## 5571642 (Leucine aminopeptidase), Aedes aegypti

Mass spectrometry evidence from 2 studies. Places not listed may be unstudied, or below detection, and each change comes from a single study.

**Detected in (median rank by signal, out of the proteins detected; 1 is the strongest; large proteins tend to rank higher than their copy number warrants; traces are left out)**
- Aag-2 cells (Aedes aegypti with Chikungunya virus) [#570 of 1300 (1 study)]
- Aag-2 cells [#610 of 1400 (1 study)]
- testis (Aedes aegypti with Wolbachia pipientis) [#1000 of 2400 (1 study)]